Title: Phosphoinositide phospholipase C (PLCD3), Sus scrofa

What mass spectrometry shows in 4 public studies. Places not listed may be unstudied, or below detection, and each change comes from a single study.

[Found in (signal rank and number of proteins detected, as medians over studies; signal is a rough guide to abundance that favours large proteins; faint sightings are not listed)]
- caudate nucleus	no. 1100 of 5100 (1 study)
- pancreatic ductal organoids	no. 2300 of 8300 (1 study)
- cerebral cortex	no. 1800 of 4600 (1 study)
- anterior pituitary cells	no. 2800 of 6400 (1 study)
- right ventricle	no. 3400 of 5000 (1 study)